# Homo sapiens DNAJC19 (Mitochondrial import inner membrane translocase subunit TIM14) [Q96DA6] (entries 1 to 207 of 621)

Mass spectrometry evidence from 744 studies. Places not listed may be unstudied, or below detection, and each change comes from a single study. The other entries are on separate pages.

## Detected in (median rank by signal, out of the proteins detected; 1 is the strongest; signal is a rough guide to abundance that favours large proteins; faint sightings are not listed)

  LGG275 astrocytoma cells: no. 650 of 5300 (1 study)
  2-cell embryo: no. 710 of 6100 (1 study)
  germinal vesicle oocytes: no. 820 of 6000 (1 study)
  LNCaP AI cells: no. 890 of 6700 (1 study)
  BE(2)-C cells: no. 990 of 7400 (1 study)
  PEO1 cells: no. 1000 of 6300 (1 study)
  Merkel cell carcinoma xenograft tumor (Homo sapiens with Mus musculus): no. 1500 of 11000 (1 study)
  telencephalic organoids: no. 1200 of 5900 (1 study)
  prefrontal cortex: no. 1400 of 8500 (1 study)
  low-grade serous ovarian carcinoma cell lines: no. 1200 of 5500 (1 study)
  occipital artery: no. 1000 of 4200 (1 study)
  N/TERT-1 keratinocytes: no. 1300 of 6900 (1 study)
  CaOV3 cells: no. 1100 of 5000 (1 study)
  HaCaT cells (Homo sapiens with Human alphaherpesvirus 1): no. 1200 of 5800 (1 study)
  proximal tubular epithelial cells: no. 1300 of 6400 (1 study)
  iPSC-derived dopaminergic neurons: no. 1600 of 8800 (1 study)
  craniopharyngioma: no. 1200 of 5300 (1 study)
  NCI-H1975 cells: no. 1500 of 7900 (1 study)
  KMS-34 cells: no. 1200 of 4700 (1 study)
  KCNR cells: no. 1600 of 8700 (1 study)
  NCI-H292 cells: no. 1300 of 6000 (1 study)
  GP2d cells: no. 1400 of 6700 (1 study)
  lung tumor: no. 1400 of 6800 (2 studies, 680 to 2200)
  valve interstitial cells: no. 1500 of 7600 (1 study)
  Mast97 cells: no. 1700 of 8700 (1 study)
  Calu-3 cells (Homo sapiens with Severe acute respiratory syndrome coronavirus 2): no. 1500 of 7400 (3 studies, 1200 to 3000)
  T-ALL cells: no. 1500 of 7500 (1 study)
  Huh7 cells (Homo sapiens with Severe acute respiratory syndrome coronavirus 2): no. 1400 of 5900 (2 studies, 1300 to 1400)
  bone marrow plasma cells: no. 1300 of 4900 (2 studies)
  Huh7 cells (Homo sapiens with MERS coronavirus): no. 1500 of 6900 (1 study)
  H1299 cells: no. 1600 of 7300 (3 studies, 380 to 2200)
  K029A cells: no. 1500 of 6600 (1 study)
  KM12C cells: no. 1600 of 6800 (1 study)
  MCF7 and T47D cells: no. 1600 of 7400 (1 study)
  astrocytes (Homo sapiens with Human immunodeficiency virus 1 with Severe acute respiratory syndrome coronavirus 2): no. 1400 of 5600 (1 study)
  293T cells: no. 1700 of 7600 (1 study)
  MAST109 cells: no. 1800 of 8700 (1 study)
  pericytes (Homo sapiens with Severe acute respiratory syndrome coronavirus 2): no. 1600 of 6500 (1 study)
  293T cells (Homo sapiens with Severe acute respiratory syndrome coronavirus 2): no. 1700 of 7600 (1 study)
  RPMI-8226 cells: no. 1500 of 6200 (2 studies, 1500 to 1600)
  SK-N-BE(2)-C cells: no. 1300 of 4700 (1 study)
  interventricular septum: no. 1500 of 5400 (1 study)
  BLM cells: no. 1700 of 7700 (1 study)
  neurons: no. 1500 of 5800 (1 study)
  pericytes (Homo sapiens with Human immunodeficiency virus 1 with Severe acute respiratory syndrome coronavirus 2): no. 1600 of 6500 (1 study)
  leukemic stem/progenitor cells: no. 1800 of 7800 (1 study)
  Ramos cells: no. 1600 of 6600 (3 studies, 1500 to 2600)
  colorectal cancer organoids: no. 1600 of 6200 (1 study)
  mobilized peripheral blood CD34+ cells: no. 1900 of 8300 (1 study)
  Huh7 cells (Homo sapiens with SARS coronavirus): no. 1700 of 6500 (1 study)
  SEM cells: no. 1900 of 8100 (1 study)
  NCI-H23 cells: no. 1600 of 6100 (2 studies, 980 to 2200)
  Flp-In T-REx 293 cells: no. 1900 of 8300 (1 study)
  neural stem cells: no. 1900 of 8400 (2 studies, 1300 to 2500)
  A431 cells: no. 1900 of 7900 (3 studies, 640 to 2600)
  H441 cells: no. 1800 of 7600 (3 studies, 1500 to 2200)
  HEK293A cells: no. 1400 of 4400 (1 study)
  gastric cancer cell lines: no. 1800 of 7500 (1 study)
  CD4+ CAR-T cells: no. 1500 of 5100 (1 study)
  T47D cells: no. 1600 of 5600 (5 studies, 1200 to 2300)
  astrocytes (Homo sapiens with Severe acute respiratory syndrome coronavirus 2): no. 1600 of 5600 (1 study)
  LS174T cells: no. 1700 of 6000 (1 study)
  Huh-7 Lunet cells: no. 1100 of 2700 (1 study)
  OVSAHO cells: no. 1500 of 5000 (1 study)
  MFM223 and MDA-MB-231 cells: no. 1800 of 6900 (1 study)
  SK-N-BE(2) cells: no. 1800 of 6600 (2 studies, 840 to 2700)
  rectal cancer: no. 1400 of 4000 (1 study)
  SK-N-SH cells (Homo sapiens with Severe acute respiratory syndrome coronavirus 2): no. 1500 of 4600 (1 study)
  NUGC-4 cells: no. 1100 of 2300 (1 study)
  pericytes: no. 1800 of 6500 (1 study)
  SW620 cells: no. 1800 of 6800 (3 studies, 1400 to 2700)
  double-positive cells: no. 1700 of 5800 (1 study)
  HPAF-II cells: no. 1300 of 3400 (2 studies, 670 to 2000)
  neural progenitor cells: no. 1900 of 7300 (3 studies, 1900 to 2500)
  MD55A3 cells: no. 2000 of 7700 (1 study)
  KM12L4a cells: no. 1700 of 5600 (1 study)
  HK-2 cells (Homo sapiens with Severe acute respiratory syndrome coronavirus 2): no. 1500 of 4300 (1 study)
  SW1463 cells: no. 2100 of 8600 (1 study)
  SK-MEL-147 cells: no. 2000 of 8000 (1 study)
  Hs 578T cells: no. 1700 of 5800 (1 study)
  SW480 cells: no. 2000 of 7400 (6 studies, 950 to 2700)
  skin tumor: no. 1900 of 6500 (1 study)
  Ishikawa cells: no. 1900 of 6800 (1 study)
  LNCaP cells: no. 1900 of 6300 (5 studies, 760 to 3700)
  blastocyst: no. 1800 of 5800 (1 study)
  22Rv1 cells: no. 1700 of 5200 (7 studies, 450 to 4400)
  Calu-3 cells: no. 2000 of 7400 (2 studies, 1200 to 2800)
  HK-2 cells: no. 1600 of 4600 (2 studies, 880 to 2300)
  patient-derived glioblastoma cells: no. 1500 of 4100 (1 study)
  cultured adipocytes: no. 1800 of 6000 (1 study)
  AsPC-1 cells: no. 1900 of 6700 (1 study)
  metastatic tumor: no. 1100 of 2100 (1 study)
  KM12SM cells: no. 2000 of 6700 (1 study)
  OV231 cells: no. 2000 of 7200 (1 study)
  Huh7 cells: no. 2100 of 7400 (9 studies, middle half 1900 to 2500)
  PSN1 cells: no. 2300 of 8900 (1 study)
  trophectoderm-like cells: no. 2200 of 8600 (1 study)
  KM12 cells: no. 1800 of 5500 (2 studies, 1100 to 2500)
  prostate cancer cells: no. 2100 of 7100 (3 studies, 650 to 2500)
  iPSC-derived midbrain dopaminergic neurons: no. 2000 of 6800 (2 studies, 1100 to 3000)
  SK-MEL-28 cells: no. 2000 of 7000 (2 studies, 1300 to 2800)
  colon: no. 1600 of 4400 (2 studies, 1200 to 2000)
  NIH:OVCAR-3 cells: no. 1700 of 4900 (1 study)
  articular chondrocytes: no. 2100 of 7200 (1 study)
  SK-BR-3 cells: no. 1600 of 4400 (2 studies, 1500 to 1800)
  SK-MEL-2 cells: no. 2000 of 6600 (1 study)
  SH-SY5Y cells: no. 2200 of 7500 (11 studies, middle half 1700 to 2900)
  sensorimotor cortex: no. 1400 of 3200 (1 study)
  MIA PaCa-2 cells: no. 1900 of 6100 (9 studies, middle half 1700 to 2700)
  T2 cells: no. 1700 of 4700 (1 study)
  ChiPS4 cells: no. 1600 of 3900 (1 study)
  JHOC-5 cells: no. 2100 of 6900 (2 studies, 2000 to 2100)
  middle temporal gyrus: no. 1400 of 3200 (1 study)
  RH36 cells: no. 1700 of 4300 (1 study)
  HLE-B3 cells: no. 1700 of 4600 (1 study)
  iPSC-derived cardiomyocytes: no. 2000 of 6000 (3 studies, 1500 to 2800)
  SNU-C5 cells (Homo sapiens with Escherichia coli): no. 2500 of 9100 (1 study)
  OKF6/TERT1 cells: no. 1700 of 4100 (1 study)
  skeletal muscle: no. 1600 of 3600 (6 studies, 1400 to 2900)
  TT cells: no. 2400 of 8100 (1 study)
  cerebral cortex: no. 2000 of 5500 (2 studies, 1900 to 2100)
  RD cells: no. 2300 of 7700 (2 studies, 1900 to 2800)
  left atrial appendage: no. 1200 of 2200 (1 study)
  ES-2 cells: no. 1900 of 4800 (1 study)
  brainstem organoids: no. 1500 of 3000 (1 study)
  OVCAR-3 cells: no. 2300 of 7300 (3 studies, 1100 to 2700)
  colorectal adenoma: no. 1900 of 5200 (2 studies, 1900 to 2000)
  HEK293 cells: no. 2300 of 6900 (35 studies, middle half 2000 to 2800)
  U-87 MG cells: no. 2400 of 7900 (2 studies, 2100 to 2800)
  VL-17A cells: no. 2200 of 6100 (1 study)
  heart: no. 1800 of 4300 (2 studies, 1200 to 2400)
  SNU-C5 cells: no. 2500 of 8000 (1 study)
  Jurkat cells: no. 2300 of 6700 (12 studies, middle half 1500 to 2800)
  iPSC-derived neuronal cells: no. 2400 of 7600 (1 study)
  induced neurons: no. 2300 of 6700 (4 studies, 2200 to 2500)
  nasal mucosa: no. 1800 of 4000 (1 study)
  Capan-2 cells: no. 2000 of 4900 (1 study)
  primary hepatocytes: no. 2000 of 5400 (2 studies, 1900 to 2100)
  HFFF2 cells: no. 2300 of 6700 (1 study)
  MOLT-4 cells: no. 2100 of 5600 (2 studies)
  Expi293F cells: no. 1600 of 3400 (1 study)
  SCC-25 cells: no. 1600 of 3300 (1 study)
  K562 cells: no. 2200 of 6200 (16 studies, middle half 1700 to 2700)
  PC-3 cells: no. 2400 of 7200 (6 studies, 1300 to 4400)
  HFFF2 cells (Homo sapiens with Human betaherpesvirus 5): no. 2300 of 6800 (1 study)
  bone marrow stromal stem cells: no. 1700 of 3700 (1 study)
  renal proximal tubular epithelial cells (Homo sapiens with BK polyomavirus): no. 2300 of 6400 (1 study)
  blood outgrowth endothelial cells: no. 2600 of 8300 (1 study)
  NB1 cells: no. 2600 of 8300 (2 studies, 2200 to 3000)
  H4 neuroglioma cells: no. 1700 of 3500 (1 study)
  right atrium: no. 2100 of 5200 (2 studies, 1800 to 2400)
  MKN45 cells: no. 1400 of 2400 (1 study)
  HCC1937 cells: no. 1900 of 4100 (1 study)
  endothelial colony forming cells: no. 2700 of 8300 (1 study)
  aortic endothelial cells: no. 2700 of 8600 (1 study)
  skin organoid epidermis: no. 2500 of 7100 (1 study)
  lung endothelial cells: no. 2700 of 8500 (1 study)
  WaGa cells (Homo sapiens with Merkel cell polyomavirus): no. 1900 of 4000 (1 study)
  left ventricle: no. 2300 of 6200 (3 studies, 2200 to 3500)
  temporal artery: no. 1900 of 4200 (1 study)
  Hep3B2.1-7 cells: no. 2400 of 6600 (1 study)
  NCI-H2030 cells: no. 2300 of 6200 (1 study)
  SNU-387 cells: no. 2400 of 6300 (2 studies, 1500 to 3300)
  adrenal gland: no. 2500 of 6900 (2 studies, 2200 to 2800)
  EGI-1 cells: no. 2300 of 5800 (1 study)
  kidney endothelial cells: no. 2800 of 8500 (1 study)
  Panc 10.05 cells: no. 2200 of 5500 (1 study)
  stratum corneum: no. 1800 of 3500 (1 study)
  MCF-7 cells: no. 2400 of 6400 (19 studies, middle half 1700 to 3100)
  imBMEP-A cells: no. 1800 of 3500 (1 study)
  differentiated neural progenitor cells: no. 2300 of 5900 (1 study)
  pancreatic neuroendocrine neoplasm: no. 2500 of 7000 (1 study)
  brain endothelial cells: no. 2800 of 8500 (1 study)
  HSMM-C3 cells: no. 2000 of 4100 (1 study)
  MEL202 R625G-DEG cells: no. 2700 of 7900 (1 study)
  mesangial cells: no. 2500 of 6800 (1 study)
  VCaP cells: no. 2400 of 6300 (2 studies, 2300 to 2500)
  D283 Med cells: no. 3000 of 9600 (1 study)
  induced pluripotent stem cells: no. 2600 of 7300 (17 studies, middle half 2100 to 3000)
  A2780 cells: no. 2600 of 7300 (3 studies, 2100 to 2900)
  left atrium: no. 2200 of 5300 (1 study)
  BT-474 cells: no. 2700 of 7700 (2 studies, 2200 to 3300)
  colon organoids: no. 2700 of 7500 (1 study)
  CHME3 cells: no. 1900 of 3800 (1 study)
  embryonic stem cells: no. 2600 of 7100 (6 studies, 980 to 3300)
  pancreatic islets: no. 2400 of 5800 (2 studies, 2000 to 2800)
  cerebral organoids: no. 2600 of 6800 (5 studies, 1400 to 4200)
  MV4-11 cells: no. 2600 of 6700 (5 studies, 1000 to 3300)
  H460 cells: no. 2600 of 6500 (1 study)
  hepatocyte-like cells: no. 1800 of 3300 (1 study)
  1411H cells: no. 1400 of 2100 (1 study)
  MCF10A cells: no. 2700 of 7200 (5 studies, 1000 to 3200)
  HEK293T cells: no. 2500 of 6400 (26 studies, middle half 2000 to 3100)
  cervical squamous cell carcinoma cells: no. 2500 of 6300 (1 study)
  C3A cells: no. 1900 of 3400 (1 study)
  KURAMOCHI cells: no. 2300 of 5100 (1 study)
  LS180 cells: no. 3300 of 11000 (1 study)
  U2OS cells: no. 2500 of 6000 (12 studies, middle half 2100 to 2900)
  cortical organoids: no. 2400 of 5500 (2 studies, 2100 to 2700)
  SW480 and SW620 cells: no. 1900 of 3700 (1 study)
  liver endothelial cells: no. 2900 of 8400 (1 study)
  HaCaT cells: no. 2700 of 7100 (4 studies, 1300 to 3100)
  astrocytes: no. 2200 of 4800 (2 studies, 1800 to 2700)
  temporal cortex: no. 2200 of 4800 (2 studies, 1900 to 2600)
  hippocampal graft (Homo sapiens with Mus musculus): no. 2800 of 7600 (1 study)
  NT2-D1 cells: no. 2200 of 4800 (1 study)
  Caco-2 cells: no. 2500 of 5900 (2 studies, 1800 to 3100)